## Large ribosomal subunit protein uL6 alpha-beta domain-containing protein (CHLRE_09g415950v5), Chlamydomonas reinhardtii

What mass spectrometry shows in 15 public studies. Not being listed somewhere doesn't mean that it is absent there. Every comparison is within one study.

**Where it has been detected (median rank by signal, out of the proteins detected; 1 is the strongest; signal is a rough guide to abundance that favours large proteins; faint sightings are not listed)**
* cultured cells | rank 380 of 2600 (12 studies, middle half 250 to 440)

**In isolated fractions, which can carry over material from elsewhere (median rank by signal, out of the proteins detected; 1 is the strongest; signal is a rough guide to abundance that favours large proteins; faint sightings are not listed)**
* culture medium | rank 59 of 450 (1 study)
* cultured cells, thylakoids | rank 450 of 2200 (1 study)

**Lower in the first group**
* very low CO2 (24 h) vs high CO2, in wild type [Chlamydomonas reinhardtii CC-4349 cells grown photoautotrophically]: 1.6× (n=6)

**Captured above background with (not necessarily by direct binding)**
* uL5c-HA pull-down vs untagged control, both at 25 °C [anti-HA pull-downs of plastid ribosomes (uL5c-HA) from Chlamydomonas reinhardtii CC-1690 cells vs anti-HA pull-downs from Chlamydomonas reinhardtii CC-1690 cells without HA-tagged protein]: 21× (n=3)
* uL5c-HA pull-down vs untagged control, both after 15 min at 40 °C [anti-HA pull-downs of plastid ribosomes (uL5c-HA) from Chlamydomonas reinhardtii CC-1690 cells vs anti-HA pull-downs from Chlamydomonas reinhardtii CC-1690 cells without HA-tagged protein]: 3.8× (n=3)
* uL5c-HA pull-down vs untagged control, both after 180 min at 40 °C [anti-HA pull-downs of plastid ribosomes (uL5c-HA) from Chlamydomonas reinhardtii CC-1690 cells vs anti-HA pull-downs from Chlamydomonas reinhardtii CC-1690 cells without HA-tagged protein]: 20× (n=3)